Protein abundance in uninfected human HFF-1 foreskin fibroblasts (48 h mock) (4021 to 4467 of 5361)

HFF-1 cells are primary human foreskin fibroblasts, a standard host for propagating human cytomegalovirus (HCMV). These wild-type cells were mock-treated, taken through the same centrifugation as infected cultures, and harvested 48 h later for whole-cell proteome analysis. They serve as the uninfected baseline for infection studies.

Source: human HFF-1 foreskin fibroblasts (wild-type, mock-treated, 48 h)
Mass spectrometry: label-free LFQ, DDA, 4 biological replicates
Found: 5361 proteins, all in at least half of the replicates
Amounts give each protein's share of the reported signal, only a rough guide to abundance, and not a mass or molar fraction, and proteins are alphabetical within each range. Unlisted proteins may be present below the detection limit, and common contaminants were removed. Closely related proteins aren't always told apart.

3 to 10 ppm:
symbol,protein_id
AAR2,Q9Y312
ABCD1,P33897
ABT1,Q9ULW3
ACSF2,Q96CM8
ADAM17,P78536
ADGRA2,Q96PE1
AFF4,Q9UHB7
AFG2B,Q9BVQ7
AIFM2,Q9BRQ8
AKAP11,Q9UKA4
AKAP17A,Q02040
ALG8,Q9BVK2
ALG9,Q9H6U8
ANK1,P16157
ANKMY2,Q8IV38
ANXA3,P12429
AP3M2,P53677
APIP,Q96GX9
APOBEC3B,Q9UH17
ARID1B,Q8NFD5
ARID2,Q68CP9
ARK2N,Q96B23
ARL2BP,Q9Y2Y0
ARL6IP4,Q66PJ3
ASMTL,O95671
ATG16L1,Q676U5
ATG2B,Q96BY7
ATG4B,Q9Y4P1
ATP9A,O75110
ATXN1,P54253
ATXN3,P54252
BAG5,Q9UL15
BCAM,P50895
BCKDK,O14874
BCL10,O95999
BCL9L,Q86UU0
BLOC1S2,Q6QNY1
BMP2K,Q9NSY1
BPGM,P07738
BPHL,Q86WA6
BRD3,Q15059
BRD8,Q9H0E9
BRK1,Q8WUW1
BTN2A1,Q7KYR7
C1R,P00736
CACTIN,Q8WUQ7
CALCOCO2,Q13137
CALHM5,Q8N5C1
CANT1,Q8WVQ1
CARMIL1,Q5VZK9
CASP6,P55212
CCDC80,Q76M96
CCNL1,Q9UK58
CCNT1,O60563
CCPG1,Q9ULG6
CDC34,P49427
CDK12,Q9NYV4
CDK13,Q14004
CEP170B,Q9Y4F5
CERT1,Q9Y5P4
CGGBP1,Q9UFW8
CHAF1B,Q13112
CHCHD1,Q96BP2
CHCHD4,Q8N4Q1
CHD1,O14646
CHMP1B,Q7LBR1
CHMP2B,Q9UQN3
CIC,Q96RK0
CLNS1A,P54105
COIL,P38432
COL14A1,Q05707
COL15A1,P39059
COL16A1,Q07092
COMMD2,Q86X83
CORO1A,P31146
COX7A2L,O14548
CPM,P14384
CRYBG1,Q9Y4K1
CTDSPL2,Q05D32
CTPS2,Q9NRF8
CWC22,Q9HCG8
CYBA,P13498
DAB2IP,Q5VWQ8
DAP,P51397
DAXX,Q9UER7
DCAF8,Q5TAQ9
DCAKD,Q8WVC6
DCLK2,Q8N568
DCTN6,O00399
DCTPP1,Q9H773
DCUN1D1,Q96GG9
DCUN1D5,Q9BTE7
DDX51,Q8N8A6
DENND4C,Q5VZ89
DGLUCY,Q7Z3D6
DHFR/DHFR2,P00374
DHRSX,Q8N5I4
DICER1,Q9UPY3
DIP2A,Q14689
DLGAP5,Q15398
DMAP1,Q9NPF5
DNAJB2,P25686
DNAJB6,O75190
DPAGT1,Q9H3H5
DUSP12,Q9UNI6
DVL2,O14641
DYM,Q7RTS9
ECHDC3,Q96DC8
EEF2K,O00418
EFEMP2,O95967
EI24,O14681
ELOA,Q14241
EMILIN2,Q9BXX0
ENDOG,Q14249
EPB41L1,Q9H4G0
ESF1,Q9H501
EVA1B,Q9NVM1
EXD2,Q9NVH0
EXOSC1,Q9Y3B2
EXT2,Q93063
EYA3,Q99504
FADS1,O60427
FAM136A,Q96C01
FAM8A1,Q9UBU6
FANCD2,Q9BXW9
FBLN5,Q9UBX5
FBN2,P35556
FBXL18,Q96ME1
FBXO7,Q9Y3I1
FCHO2,Q0JRZ9
FCHSD1,Q86WN1
FDX2,Q6P4F2
FKBP5,Q13451
FOSL2,P15408
FRG1,Q14331
GALC,P54803
GALE,Q14376
GALM,Q96C23
GALNT7,Q86SF2
GAMT,Q14353
GCC1,Q96CN9
GCLC,P48506
GDE1,Q9NZC3
GFM2,Q969S9
GGA3,Q9NZ52
GGPS1,O95749
GHDC,Q8N2G8
GINS4,Q9BRT9
GLCE,O94923
GNB4,Q9HAV0
GOLGA7,Q7Z5G4
GPR176,Q14439
GPR89A/GPR89B,B7ZAQ6
GRN,P28799
GSTZ1,O43708
GTF2B,Q00403
GTF2H2C/GTF2H2,Q6P1K8
GTF3C3,Q9Y5Q9
HAX1,O00165
HEATR5A,Q86XA9
HECTD3,Q5T447
HIF1AN,Q9NWT6
HIGD1A,Q9Y241
HIP1R,O75146
HLTF,Q14527
HMCN1,Q96RW7
HPF1,Q9NWY4
HRAS,P01112
INPP5K,Q9BT40
INTS14,Q96SY0
INTS8,Q75QN2
IRF2BP1,Q8IU81
ISCU,Q9H1K1
ITFG1,Q8TB96
ITGB3,P05106
ITPR2,Q14571
JAGN1,Q8N5M9
JCAD,Q9P266
KCNN2,Q9H2S1
KIAA1217,Q5T5P2
KIF2C,Q99661
KIF3B,O15066
KIFC1,Q9BW19
LDAH,Q9H6V9
LHPP,Q9H008
LIG4,P49917
LIMD1,Q9UGP4
LONP2,Q86WA8
LPCAT4,Q643R3
LRCH1,Q9Y2L9
LRCH2,Q5VUJ6
LRCH4,O75427
LRWD1,Q9UFC0
LYRM4,Q9HD34
MACROD1,Q9BQ69
MAEA,Q7L5Y9
MAGI1,Q96QZ7
MALT1,Q9UDY8
MAN2B2,Q9Y2E5
MAP2K4,P45985
MAPK9,P45984
MCAT,Q8IVS2
MCEE,Q96PE7
MECR,Q9BV79
MED14,O60244
MEIS1,O00470
METTL1,Q9UBP6
METTL26,Q96S19
METTL9,Q9H1A3
MGMT,P16455
MGST3,O14880
MICALL2,Q8IY33
MIER1,Q8N108
MIOS,Q9NXC5
MLF2,Q15773
MLH1,P40692
MMP2,P08253
MOB3A,Q96BX8
MOCS2,O96007
MORF4L1,Q9UBU8
MRPL18,Q9H0U6
MRPL20,Q9BYC9
MRPS12,O15235
MRPS18A,Q9NVS2
MSH3,P20585
MT-CO3,P00414
MTFR1L,Q9H019
MTIF2,P46199
MTMR10,Q9NXD2
MTMR9,Q96QG7
MTSS2,Q765P7
MX2,P20592
MYEF2,Q9P2K5
MYO10,Q9HD67
NAA30,Q147X3
NCAPD3,P42695
NCK1,P16333
NDUFAF1,Q9Y375
NDUFS6,O75380
NFASC,O94856
NIPA1,Q7RTP0
NKTR,P30414
NLE1,Q9NVX2
NMNAT1,Q9HAN9
NMT2,O60551
NOL10,Q9BSC4
NRBF2,Q96F24
NSD3,Q9BZ95
NT5C,Q8TCD5
NTMT1,Q9BV86
NUB1,Q9Y5A7
NUBP2,Q9Y5Y2
NUDT1,P36639
NUDT19,A8MXV4
NUDT3,O95989
OBSL1,O75147
OGFOD1,Q8N543
OGFOD3,Q6PK18
ORC3,Q9UBD5
ORC4,O43929
OTUD7B,Q6GQQ9
OXLD1,Q5BKU9
OXR1,Q8N573
P4HTM,Q9NXG6
PAK1,Q13153
PAXX,Q9BUH6
PCDH18,Q9HCL0
PDRG1,Q9NUG6
PDSS2,Q86YH6
PEX3,P56589
PHC3,Q8NDX5
PHF14,O94880
PHF2,O75151
PHF3,Q92576
PHF5A,Q7RTV0
PHKB,Q93100
PITHD1,Q9GZP4
PLAU,P00749
PLCD3,Q8N3E9
PLPP3,O14495
POLR1B,Q9H9Y6
POLR1D,P0DPB6
POLR1G,O15446
POLR2I,P36954
POLR3B,Q9NW08
POLR3C,Q9BUI4
POP4,O95707
PPAT,Q06203
PPHLN1,Q8NEY8
PPIG,Q13427
PPIL2,Q13356
PPP2R5A,Q15172
PPP6R2,O75170
PRC1,O43663
PRKAR2B,P31323
PRMT3,O60678
PRPF39,Q86UA1
PRRC2B,Q5JSZ5
PTDSS2,Q9BVG9
PTPRG,P23470
PUDP,Q08623
QNG1,Q5T6V5
QTRT1,Q9BXR0
RAB3A,P20336
RABAC1,Q9UI14
RABL3,Q5HYI8
RALB,P11234
RALGPS2,Q86X27
RBM42,Q9BTD8
RBM5,P52756
RBM6,P78332
RCC1L,Q96I51
RDH13,Q8NBN7
REXO4,Q9GZR2
RFX1,P22670
RGMB,Q6NW40
RIGI,O95786
RIOX1,Q9H6W3
RNASEH2A,O75792
RNF114,Q9Y508
RNF13,O43567
RPF1,Q9H9Y2
RPTOR,Q8N122
RTN2,O75298
RTN4IP1,Q8WWV3
RUNX1,Q01196
RUSF1,Q96GQ5
SCIN,Q9Y6U3
SCLY,Q96I15
SCO2,O43819
SDHD,O14521
SELENON,Q9NZV5
SEPTIN5,Q99719
SERF2,P84101
SGPP1,Q9BX95
SH3BP1/BARGIN,Q9Y3L3
SH3PXD2A,Q5TCZ1
SHCBP1,Q8NEM2
SLC17A5,Q9NRA2
SLC20A1,Q8WUM9
SLC25A16,P16260
SLC25A32,Q9H2D1
SLC25A46,Q96AG3
SLC27A1,Q6PCB7
SLC29A1,Q99808
SLC30A5,Q8TAD4
SLC30A6,Q6NXT4
SLC4A2,P04920
SLMAP,Q14BN4
SMAD2,Q15796
SMAD5/SMAD1,Q99717
SMG7,Q92540
SMYD3,Q9H7B4
SNX15,Q9NRS6
SNX29,Q8TEQ0
SNX8,Q9Y5X2
SOWAHC,Q53LP3
SP3,Q02447
SPC24,Q8NBT2
SPEN,Q96T58
SPG11,Q96JI7
SPRY4,Q9C004
SPRYD7,Q5W111
SRR,Q9GZT4
SRSF4,Q08170
SS18,Q15532
STK4,Q13043
STX10,O60499
STX17,P56962
STX2,P32856
STX6,O43752
SUGP1,Q8IWZ8
SYDE1,Q6ZW31
SYNRG,Q9UMZ2
SZRD1,Q7Z422
TAOK2,Q9UL54
TARBP2,Q15633
TARS2,Q9BW92
TBC1D13,Q9NVG8
TBC1D17,Q9HA65
TBC1D20,Q96BZ9
TCF12,Q99081
TERF2,Q15554
THSD4,Q6ZMP0
TIMM29,Q9BSF4
TIMM8A,O60220
TIMM9,Q9Y5J7
TIMP2,P16035
TINAGL1,Q9GZM7
TJAP1,Q5JTD0
TMEM237,Q96Q45
TMEM41A,Q96HV5
TMEM59,Q9BXS4
TMEM70,Q9BUB7
TMUB1,Q9BVT8
TNFAIP8,O95379
TNFRSF11B,O00300
TOE1,Q96GM8
TOMM7,Q9P0U1
TOR3A,Q9H497
TOX4,O94842
TPRG1L,Q5T0D9
TRABD,Q9H4I3
TRAPPC5,Q8IUR0
TRIR,Q9BQ61
TRMT1L,Q7Z2T5
TRNAU1AP,Q9NX07
TSSC4,Q9Y5U2
TTC13,Q8NBP0
TTC4,O95801
TWIST2/TWIST1,Q8WVJ9
UBAC2,Q8NBM4
UBE2A,P49459
UBE2C,O00762
UBE2J1,Q9Y385
UBE2Q1,Q7Z7E8
UBR7,Q8N806
UEVLD,Q8IX04
UQCC1,Q9NVA1
UQCC2,Q9BRT2
URGCP,Q8TCY9
URI1,O94763
USP16,Q9Y5T5
USP19,O94966
USP28,Q96RU2
VAMP5,O95183
VEZF1,Q14119
VIPAS39,Q9H9C1
VMA12,Q8N511
VPS25,Q9BRG1
VSIR,Q9H7M9
WBP2,Q969T9
WDR41,Q9HAD4
WDR45,Q9Y484
WDR74,Q6RFH5
WIPI1,Q5MNZ9
WRNIP1,Q96S55
XRCC4,Q13426
YES1,P07947
ZDHHC13,Q8IUH4
ZFPL1,O95159
ZFYVE1,Q9HBF4
ZFYVE16,Q7Z3T8
ZFYVE19,Q96K21
ZMYND8,Q9ULU4
ZNF185,O15231
ZNF787,Q6DD87